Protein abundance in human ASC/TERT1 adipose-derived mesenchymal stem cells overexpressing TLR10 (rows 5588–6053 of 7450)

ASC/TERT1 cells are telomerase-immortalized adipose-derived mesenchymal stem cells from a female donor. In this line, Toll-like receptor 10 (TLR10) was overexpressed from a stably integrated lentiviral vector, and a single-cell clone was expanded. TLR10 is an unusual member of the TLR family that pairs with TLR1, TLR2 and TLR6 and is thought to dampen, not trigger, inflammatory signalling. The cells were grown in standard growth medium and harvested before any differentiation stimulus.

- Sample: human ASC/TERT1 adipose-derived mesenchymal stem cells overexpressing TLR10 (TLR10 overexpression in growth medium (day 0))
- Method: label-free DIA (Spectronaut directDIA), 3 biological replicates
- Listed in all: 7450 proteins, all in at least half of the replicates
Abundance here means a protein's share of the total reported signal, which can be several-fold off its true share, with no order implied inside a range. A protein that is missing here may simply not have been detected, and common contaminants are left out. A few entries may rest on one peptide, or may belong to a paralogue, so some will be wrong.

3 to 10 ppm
Gene,Description
ABCA2,ATP-binding cassette sub-family A member 2
ABCA5,Cholesterol transporter ABCA5
ACTN2,Alpha-actinin-2
ACTR5,Actin-related protein 5
ADAMTS2,A disintegrin and metalloproteinase with thrombospondin motifs 2
ADSS1,Adenylosuccinate synthetase isozyme 1
AEBP1,Adipocyte enhancer-binding protein 1
AKAP1,"A-kinase anchor protein 1, mitochondrial"
ANAPC4,Anaphase-promoting complex subunit 4
ANGPTL2,Angiopoietin-related protein 2
AOPEP,Aminopeptidase O
AP1S1,AP-1 complex subunit sigma-1A
AP3M2,AP-3 complex subunit mu-2
AP4B1,AP-4 complex subunit beta-1
APBA1,Amyloid-beta A4 precursor protein-binding family A member 1
ARL5A,ADP-ribosylation factor-like protein 5A
ARL5B,ADP-ribosylation factor-like protein 5B
ATF7IP,Activating transcription factor 7-interacting protein 1
ATG101,Autophagy-related protein 101
ATG13,Autophagy-related protein 13
ATG2B,Autophagy-related protein 2 homolog B
ATG4A,Cysteine protease ATG4A
ATP11A,Phospholipid-transporting ATPase IH
BACE1,Beta-secretase 1
BAK1,Bcl-2 homologous antagonist/killer
BCL7A/BCL7B,B-cell CLL/lymphoma 7 protein family member A
BCO1,"Beta,beta-carotene 15,15'-dioxygenase"
BDH1,"D-beta-hydroxybutyrate dehydrogenase, mitochondrial"
BLZF1,Golgin-45
BOD1,Biorientation of chromosomes in cell division protein 1
BRAP,BRCA1-associated protein
BRD2,Bromodomain-containing protein 2
BRD3,Bromodomain-containing protein 3
BRMS1L,Breast cancer metastasis-suppressor 1-like protein
BSCL2,Seipin
BSN,Protein bassoon
BST2,Bone marrow stromal antigen 2
C14orf119,Uncharacterized protein C14orf119
C1orf43,Protein C1orf43
C4A,Complement C4-A
CACTIN,Splicing factor Cactin
CACUL1,CDK2-associated and cullin domain-containing protein 1
CALCOCO1,Calcium-binding and coiled-coil domain-containing protein 1
CALCOCO2,Calcium-binding and coiled-coil domain-containing protein 2
CAMLG,Guided entry of tail-anchored proteins factor CAMLG
CAMSAP1,Calmodulin-regulated spectrin-associated protein 1
CANT1,Soluble calcium-activated nucleotidase 1
CARD6,Caspase recruitment domain-containing protein 6
CAVIN4,Caveolae-associated protein 4
CBR4,3-oxoacyl-[acyl-carrier-protein] reductase
CBX8,Chromobox protein homolog 8
CCDC12,Coiled-coil domain-containing protein 12
CCDC59,Thyroid transcription factor 1-associated protein 26
CCDC92,Coiled-coil domain-containing protein 92
CCNH,Cyclin-H
CCNT1,Cyclin-T1
CCP110,Centriolar coiled-coil protein of 110 kDa
CD68,Macrosialin
CDC42EP2,Cdc42 effector protein 2
CDK12,Cyclin-dependent kinase 12
CDKN1A,Cyclin-dependent kinase inhibitor 1
CDR2L,Cerebellar degeneration-related protein 2-like
CENPB,Major centromere autoantigen B
CENPC,Centromere protein C
CEP290,Centrosomal protein of 290 kDa
CEP41,Centrosomal protein of 41 kDa
CERS6,Ceramide synthase 6
CFAP141,Cilia- and flagella-associated protein 141
CFAP298,Cilia- and flagella-associated protein 298
CFAP97,Cilia- and flagella-associated protein 97
CHD8,Chromodomain-helicase-DNA-binding protein 8
CHKB,Choline/ethanolamine kinase
CHPF,Chondroitin sulfate synthase 2
CHPT1,Cholinephosphotransferase 1
CHSY1,Chondroitin sulfate synthase 1
CIAO3,Cytosolic iron-sulfur assembly component 3
CLCNKB,Chloride channel protein ClC-Kb
CLGN,Calmegin
CLMN,Calmin
COA7,Cytochrome c oxidase assembly factor 7
COX11,"Cytochrome c oxidase assembly protein COX11, mitochondrial"
COX17,Cytochrome c oxidase copper chaperone
CRADD,Death domain-containing protein CRADD
CREB3L1,Cyclic AMP-responsive element-binding protein 3-like protein 1
CREBBP,CREB-binding protein
CROCC,Rootletin
CTNNAL1,Alpha-catulin
CTRB1/CTRB2,Chymotrypsinogen B
CTSS,Cathepsin S
CTU2,Cytoplasmic tRNA 2-thiolation protein 2
CUEDC2,CUE domain-containing protein 2
CUSTOS,Protein CUSTOS
D2HGDH,"D-2-hydroxyglutarate dehydrogenase, mitochondrial"
DAXX,Death domain-associated protein 6
DCAF6,DDB1- and CUL4-associated factor 6
DCAF7,DDB1- and CUL4-associated factor 7
DDX10,Probable ATP-dependent RNA helicase DDX10
DDX31,ATP-dependent DNA helicase DDX31
DDX55,ATP-dependent RNA helicase DDX55
DDX60L,Probable ATP-dependent RNA helicase DDX60-like
DGKQ,Diacylglycerol kinase theta
DHFR2,"Dihydrofolate reductase 2, mitochondrial"
DHX32,Putative pre-mRNA-splicing factor ATP-dependent RNA helicase DHX32
DHX58,ATP-dependent RNA helicase DHX58
DHX8,ATP-dependent RNA helicase DHX8
DLC1,Rho GTPase-activating protein 7
DMAC2,Distal membrane-arm assembly complex protein 2
DNAAF5,Dynein axonemal assembly factor 5
DOCK11,Dedicator of cytokinesis protein 11
DOLPP1,Dolichyldiphosphatase 1
DTNA,Dystrobrevin alpha
DYNC2H1,Cytoplasmic dynein 2 heavy chain 1
EED,Polycomb protein EED
EFEMP2,EGF-containing fibulin-like extracellular matrix protein 2
ELP6,Elongator complex protein 6
EMC10,ER membrane protein complex subunit 10
ENPP2,Autotaxin
ENTPD4,Ectonucleoside triphosphate diphosphohydrolase 4
EPHA5,Ephrin type-A receptor 5
EPM2AIP1,EPM2A-interacting protein 1
ERCC1,DNA excision repair protein ERCC-1
ERCC6,DNA excision repair protein ERCC-6
ERCC6L,DNA excision repair protein ERCC-6-like
EVI5L,EVI5-like protein
EXOC6,Exocyst complex component 6
EXOG,"Nuclease EXOG, mitochondrial"
FADS3,Fatty acid desaturase 3
FARP2,"FERM, ARHGEF and pleckstrin domain-containing protein 2"
FAT1,Protocadherin Fat 1
FCGRT,IgG receptor FcRn large subunit p51
FGD4,"FYVE, RhoGEF and PH domain-containing protein 4"
FIG4,Polyphosphoinositide phosphatase
FILIP1,Filamin-A-interacting protein 1
FLCN,Folliculin
FOXK2,Forkhead box protein K2
FOXO3,Forkhead box protein O3
FRMD6,FERM domain-containing protein 6
FZD1,Frizzled-1
GALNT4,Polypeptide N-acetylgalactosaminyltransferase 4
GCFC2,Intron Large complex component GCFC2
GDE1,Glycerophosphodiester phosphodiesterase 1
GEMIN2,Gem-associated protein 2
GHDC,GH3 domain-containing protein
GINM1,Glycoprotein integral membrane protein 1
GNG10,Guanine nucleotide-binding protein G(I)/G(S)/G(O) subunit gamma-10
GNL3L,Guanine nucleotide-binding protein-like 3-like protein
GOLGA7,Golgin subfamily A member 7
GPC1,Glypican-1
GPCPD1,Glycerophosphocholine phosphodiesterase GPCPD1
GPT,Alanine aminotransferase 1
GTF2E1,General transcription factor IIE subunit 1
GTF2E2,Transcription initiation factor IIE subunit beta
GTF2H4,General transcription factor IIH subunit 4
GULP1,PTB domain-containing engulfment adapter protein 1
H2AC18,Histone H2A type 2-A
HAUS5,HAUS augmin-like complex subunit 5
HAX1,HCLS1-associated protein X-1
HDAC5,Histone deacetylase 5
HDAC8,Histone deacetylase 8
HEATR5B,HEAT repeat-containing protein 5B
HECW2,E3 ubiquitin-protein ligase HECW2
HERPUD1,Homocysteine-responsive endoplasmic reticulum-resident ubiquitin-like domain member 1 protein
HGSNAT,Heparan-alpha-glucosaminide N-acetyltransferase
HIRIP3,HIRA-interacting protein 3
HKDC1,Hexokinase HKDC1
HMCES,Abasic site processing protein HMCES
HMG20A,High mobility group protein 20A
HNMT,Histamine N-methyltransferase
HSPB7,Heat shock protein beta-7
HTRA1,Serine protease HTRA1
HYI,Putative hydroxypyruvate isomerase
IBTK,Inhibitor of Bruton tyrosine kinase
IFT122,Intraflagellar transport protein 122 homolog
IFT81,Intraflagellar transport protein 81 homolog
IFT88,Intraflagellar transport protein 88 homolog
IL4I1,L-amino-acid oxidase
ING1,Inhibitor of growth protein 1
INPP4A,Inositol polyphosphate-4-phosphatase type I A
INPP5K,Inositol polyphosphate 5-phosphatase K
INTS1,Integrator complex subunit 1
INTS10,Integrator complex subunit 10
INTS12,Integrator complex subunit 12
INTS7,Integrator complex subunit 7
INTS8,Integrator complex subunit 8
IPO13,Importin-13
IQSEC1,IQ motif and SEC7 domain-containing protein 1
IRAK1,Interleukin-1 receptor-associated kinase 1
JMJD6,Bifunctional arginine demethylase and lysyl-hydroxylase JMJD6
JOSD2,Josephin-2
JUNB,Transcription factor JunB
KAT14,Cysteine-rich protein 2-binding protein
KAT7,Histone acetyltransferase KAT7
KATNB1,Katanin p80 WD40 repeat-containing subunit B1
KBTBD2,Kelch repeat and BTB domain-containing protein 2
KDM3B,Lysine-specific demethylase 3B
KEAP1,Kelch-like ECH-associated protein 1
KHDC4,KH homology domain-containing protein 4
KHNYN,Protein KHNYN
KIAA0513,Uncharacterized protein KIAA0513
KIAA1191,Putative monooxygenase p33MONOX
KIDINS220,Kinase D-interacting substrate of 220 kDa
KIF7,Kinesin-like protein KIF7
KIN,DNA/RNA-binding protein KIN17
KLHL36,Kelch-like protein 36
KLHL4,Kelch-like protein 4
KLHL42,Kelch-like protein 42
KNOP1,Lysine-rich nucleolar protein 1
KRI1,Protein KRI1 homolog
LARP1B,La-related protein 1B
LETMD1,LETM1 domain-containing protein 1
LGMN,Legumain
LONP2,"Lon protease homolog 2, peroxisomal"
LPCAT3,Lysophospholipid acyltransferase 5
LRRC20,Leucine-rich repeat-containing protein 20
LRRC8C,Volume-regulated anion channel subunit LRRC8C
LRWD1,Leucine-rich repeat and WD repeat-containing protein 1
LTBP2,Latent-transforming growth factor beta-binding protein 2
LTBP3,Latent-transforming growth factor beta-binding protein 3
LTBR,Tumor necrosis factor receptor superfamily member 3
LTN1,E3 ubiquitin-protein ligase listerin
MAGI2,"Membrane-associated guanylate kinase, WW and PDZ domain-containing protein 2"
MAP7D3,MAP7 domain-containing protein 3
MAPDA,N6-Methyl-AMP deaminase
MAPK13,Mitogen-activated protein kinase 13
MAPK1IP1L,MAPK-interacting and spindle-stabilizing protein-like
MAPKAP1,Target of rapamycin complex 2 subunit MAPKAP1
MARF1,Meiosis regulator and mRNA stability factor 1
MARK2,Serine/threonine-protein kinase MARK2
MAU2,MAU2 chromatid cohesion factor homolog
MBP,Myelin basic protein
MEA1,Male-enhanced antigen 1
MED10,Mediator of RNA polymerase II transcription subunit 10
MED15,Mediator of RNA polymerase II transcription subunit 15
MED27,Mediator of RNA polymerase II transcription subunit 27
METTL15,12S rRNA N(4)-cytidine methyltransferase METTL15
MIB1,E3 ubiquitin-protein ligase MIB1
MID1IP1,Mid1-interacting protein 1
MIDEAS,Mitotic deacetylase-associated SANT domain protein
MKLN1,Muskelin
MKRN1,E3 ubiquitin-protein ligase makorin-1
MLH1,DNA mismatch repair protein Mlh1
MLYCD,"Malonyl-CoA decarboxylase, mitochondrial"
MMADHC,Cobalamin trafficking protein CblD
MORC3,MORC family CW-type zinc finger protein 3
MORF4L2,Mortality factor 4-like protein 2
MPDZ,Multiple PDZ domain protein
MRPL52,Large ribosomal subunit protein mL52
MRPS24,Small ribosomal subunit protein uS3m
MRTFA,Myocardin-related transcription factor A
MT-ND5,NADH-ubiquinone oxidoreductase chain 5
MTHFSD,Methenyltetrahydrofolate synthase domain-containing protein
MTIF3,"Translation initiation factor IF-3, mitochondrial"
MTMR12,Myotubularin-related protein 12
MUL1,Mitochondrial ubiquitin ligase activator of NFKB 1
MYH14,Myosin-14
MYPN,Myopalladin
NAALADL2,Inactive N-acetylated-alpha-linked acidic dipeptidase-like protein 2
NACA4P,Putative nascent polypeptide-associated complex subunit alpha-like protein
NAGPA,N-acetylglucosamine-1-phosphodiester alpha-N-acetylglucosaminidase
NDUFAF5,"Arginine-hydroxylase NDUFAF5, mitochondrial"
NEFM,Neurofilament medium polypeptide
NELFCD,Negative elongation factor C/D
NEPRO,Nucleolus and neural progenitor protein
NFATC1,"Nuclear factor of activated T-cells, cytoplasmic 1"
NFKBIA,NF-kappa-B inhibitor alpha
NFYA,Nuclear transcription factor Y subunit alpha
NFYC,Nuclear transcription factor Y subunit gamma
NKAP,NF-kappa-B-activating protein
NOL8,Nucleolar protein 8
NSUN5,28S rRNA (cytosine-C(5))-methyltransferase
NT5C3B,7-methylguanosine phosphate-specific 5'-nucleotidase
OGFRL1,Opioid growth factor receptor-like protein 1
OR52B6,Olfactory receptor 52B6
OSGEPL1,"tRNA N6-adenosine threonylcarbamoyltransferase, mitochondrial"
PABIR2,PABIR family member 2
PAF1,RNA polymerase II-associated factor 1 homolog
PAG1,Phosphoprotein associated with glycosphingolipid-enriched microdomains 1
PANK2,"Pantothenate kinase 2, mitochondrial"
PARD3,Partitioning defective 3 homolog
PARP14,Protein mono-ADP-ribosyltransferase PARP14
PARP2,Poly [ADP-ribose] polymerase 2
PARS2,"Probable proline--tRNA ligase, mitochondrial"
PAXX,Protein PAXX
PCBD2,Pterin-4-alpha-carbinolamine dehydratase 2
PCYOX1L,Prenylcysteine oxidase 1-like
PDCD1LG2,Programmed cell death 1 ligand 2
PDRG1,p53 and DNA damage-regulated protein 1
PEX6,Peroxisomal ATPase PEX6
PFKFB3,"6-phosphofructo-2-kinase/fructose-2,6-bisphosphatase 3"
PHF14,PHD finger protein 14
PHKA2,"Phosphorylase b kinase regulatory subunit alpha, liver isoform"
PI4K2B,Phosphatidylinositol 4-kinase type 2-beta
PI4KB,Phosphatidylinositol 4-kinase beta
PIGG,"GPI ethanolamine phosphate transferase 2, catalytic subunit"
PIK3CB,"Phosphatidylinositol 4,5-bisphosphate 3-kinase catalytic subunit beta isoform"
PITPNC1,Cytoplasmic phosphatidylinositol transfer protein 1
PLD2,Phospholipase D2
PLEKHA3,Pleckstrin homology domain-containing family A member 3
PLIN4,Perilipin-4
PLXNA2,Plexin-A2
PMM1,Phosphomannomutase 1
PNO1,RNA-binding protein PNO1
POLD3,DNA polymerase delta subunit 3
POLR1B,DNA-directed RNA polymerase I subunit RPA2
POLR3B,DNA-directed RNA polymerase III subunit RPC2
POMK,Protein O-mannose kinase
PPHLN1,Periphilin-1
PPIL2,RING-type E3 ubiquitin-protein ligase PPIL2
PPP1R12B,Protein phosphatase 1 regulatory subunit 12B
PPP1R9A,Neurabin-1
PPP2CA,Serine/threonine-protein phosphatase 2A catalytic subunit alpha isoform
PPTC7,Protein phosphatase PTC7 homolog
PREX1,"Phosphatidylinositol 3,4,5-trisphosphate-dependent Rac exchanger 1 protein"
PRICKLE2,Prickle-like protein 2
PRKAB2,5'-AMP-activated protein kinase subunit beta-2
PRKG1,cGMP-dependent protein kinase 1
PRORP,Mitochondrial ribonuclease P catalytic subunit
PROS1,Vitamin K-dependent protein S
PRUNE1,Exopolyphosphatase PRUNE1
PRUNE2,Protein prune homolog 2
PSD3,PH and SEC7 domain-containing protein 3
PSEN1,Presenilin-1
PTEN,"Phosphatidylinositol 3,4,5-trisphosphate 3-phosphatase and dual-specificity protein phosphatase PTEN"
PTP4A2,Protein tyrosine phosphatase type IVA 2
PTPMT1,Phosphatidylglycerophosphatase and protein-tyrosine phosphatase 1
PTPRE,Receptor-type tyrosine-protein phosphatase epsilon
PTRH1,Peptidyl-tRNA hydrolase
PUM2,Pumilio homolog 2
PXDC1,PX domain-containing protein 1
R3HCC1,R3H and coiled-coil domain-containing protein 1
RALGPS2,Ras-specific guanine nucleotide-releasing factor RalGPS2
RAPGEF2,Rap guanine nucleotide exchange factor 2
RB1CC1,RB1-inducible coiled-coil protein 1
RBL2,Retinoblastoma-like protein 2
RBM34,RNA-binding protein 34
RBM7,RNA-binding protein 7
RBMX2,"RNA-binding motif protein, X-linked 2"
RCCD1,RCC1 domain-containing protein 1
RDH10,Retinol dehydrogenase 10
REPS2,RalBP1-associated Eps domain-containing protein 2
RFPL1,Ret finger protein-like 1
RHBDD1,Rhomboid-related protein 4
RHBDD3,Rhomboid domain-containing protein 3
RHBDF2,Inactive rhomboid protein 2
RIOK1,Serine/threonine-protein kinase RIO1
RNF139,E3 ubiquitin-protein ligase RNF139
RNF220,E3 ubiquitin-protein ligase RNF220
RNF34,E3 ubiquitin-protein ligase RNF34
ROBO1,Roundabout homolog 1
RPAP1,RNA polymerase II-associated protein 1
RPUSD1,RNA pseudouridylate synthase domain-containing protein 1
RSBN1,Lysine-specific demethylase 9
RTF2,Replication termination factor 2
RTKN,Rhotekin
SAMD4B,Protein Smaug homolog 2
SARDH,"Sarcosine dehydrogenase, mitochondrial"
SCOC,Short coiled-coil protein
SDCCAG8,Serologically defined colon cancer antigen 8
SDSL,Serine dehydratase-like
SEMA3A,Semaphorin-3A
SEMA7A,Semaphorin-7A
SEPTIN6,Septin-6
SESN2,Sestrin-2
SH2D4A,SH2 domain-containing protein 4A
SH3BP2,SH3 domain-binding protein 2
SHKBP1,SH3KBP1-binding protein 1
SIDT2,SID1 transmembrane family member 2
SIRT1,NAD-dependent protein deacetylase sirtuin-1
SIX5,Homeobox protein SIX5
SLC25A52/SLC25A51,Mitochondrial nicotinamide adenine dinucleotide transporter SLC25A52
SLC35E1,Solute carrier family 35 member E1
SLFN11,Schlafen family member 11
SLMAP,Sarcolemmal membrane-associated protein
SMAD1,Mothers against decapentaplegic homolog 1
SMARCD2,SWI/SNF-related matrix-associated actin-dependent regulator of chromatin subfamily D member 2
SMDT1,"Essential MCU regulator, mitochondrial"
SNUPN,Snurportin-1
SNX13,Sorting nexin-13
SNX30,Sorting nexin-30
SOS1,Son of sevenless homolog 1
SP3,Transcription factor Sp3
SPAG1,Sperm-associated antigen 1
SPAG5,Sperm-associated antigen 5
SPAST,Spastin
SPATA13,Spermatogenesis-associated protein 13
SPATS2,Spermatogenesis-associated serine-rich protein 2
SPESP1,Sperm equatorial segment protein 1
SPHK1,Sphingosine kinase 1
SPINDOC,Spindlin interactor and repressor of chromatin-binding protein
SPRYD7,SPRY domain-containing protein 7
SSBP4,Single-stranded DNA-binding protein 4
ST3GAL2,"CMP-N-acetylneuraminate-beta-galactosamide-alpha-2,3-sialyltransferase 2"
ST3GAL3,"CMP-N-acetylneuraminate-beta-1,4-galactoside alpha-2,3-sialyltransferase"
STEEP1,STING ER exit protein
SULF1,Extracellular sulfatase Sulf-1
SYNGR2,Synaptogyrin-2
SYNM,Synemin
SYNRG,Synergin gamma
SYT11,Synaptotagmin-11
TADA1,Transcriptional adapter 1
TAF5,Transcription initiation factor TFIID subunit 5
TAF6L,TAF6-like RNA polymerase II p300/CBP-associated factor-associated factor 65 kDa subunit 6L
TASP1,Threonine aspartase 1
TATDN3,Deoxyribonuclease TATDN3
TAX1BP1,Tax1-binding protein 1
TBPL1,TATA box-binding protein-like 1
TCF20,Transcription factor 20
TCF3,Transcription factor E2-alpha
TEPSIN,AP-4 complex accessory subunit Tepsin
TFE3,Transcription factor E3
TLCD3A,TLC domain-containing protein 3A
TMEM126B,"Complex I assembly factor TMEM126B, mitochondrial"
TMEM237,Transmembrane protein 237
TMEM65,Transmembrane protein 65
TNFRSF10D,Tumor necrosis factor receptor superfamily member 10D
TPST1,Protein-tyrosine sulfotransferase 1
TRIM33,E3 ubiquitin-protein ligase TRIM33
TRMT61A,tRNA (adenine(58)-N(1))-methyltransferase catalytic subunit TRMT61A
TRMT61B,"tRNA (adenine(58)-N(1))-methyltransferase, mitochondrial"
TRPS1,Zinc finger transcription factor Trps1
TSC22D3,TSC22 domain family protein 3
TSEN34,tRNA-splicing endonuclease subunit Sen34
TTC13,Tetratricopeptide repeat protein 13
TTC21B,Tetratricopeptide repeat protein 21B
TTC28,Tetratricopeptide repeat protein 28
TTC7B,Tetratricopeptide repeat protein 7B
TYK2,Non-receptor tyrosine-protein kinase TYK2
UBE2D2,Ubiquitin-conjugating enzyme E2 D2
UBL7,Ubiquitin-like protein 7
UBR3,E3 ubiquitin-protein ligase UBR3
UNC50,Protein unc-50 homolog
UQCC3,Ubiquinol-cytochrome-c reductase complex assembly factor 3
URB2,Unhealthy ribosome biogenesis protein 2 homolog
USP36,Ubiquitin carboxyl-terminal hydrolase 36
UTP25,U3 small nucleolar RNA-associated protein 25 homolog
VEZF1,Vascular endothelial zinc finger 1
VGLL3,Transcription cofactor vestigial-like protein 3
VGLL4,Transcription cofactor vestigial-like protein 4
WASHC2C,WASH complex subunit 2C
WDFY3,WD repeat and FYVE domain-containing protein 3
WDR20,WD repeat-containing protein 20
WDR24,GATOR2 complex protein WDR24
WDR37,WD repeat-containing protein 37
WDR55,WD repeat-containing protein 55
YBEY,Endoribonuclease YbeY
YIPF6,Protein YIPF6
YPEL5,Protein yippee-like 5
YTHDF2,YTH domain-containing family protein 2
ZBTB38,Zinc finger and BTB domain-containing protein 38
ZC3H14,Zinc finger CCCH domain-containing protein 14
ZCCHC17,Zinc finger CCHC domain-containing protein 17
ZCCHC3,Zinc finger CCHC domain-containing protein 3
ZDHHC4,Palmitoyltransferase ZDHHC4
ZFYVE21,Zinc finger FYVE domain-containing protein 21
ZKSCAN1,Zinc finger protein with KRAB and SCAN domains 1
ZNF281,Zinc finger protein 281
ZNF384,Zinc finger protein 384
ZNF579,Zinc finger protein 579
ZNF589,Zinc finger protein 589
ZNF608,Zinc finger protein 608
ZNF609,Zinc finger protein 609
ZNF687,Zinc finger protein 687
ZNF706,Zinc finger protein 706
ZNHIT3,Zinc finger HIT domain-containing protein 3
ZSWIM8,Zinc finger SWIM domain-containing protein 8
ZYG11B,Protein zyg-11 homolog B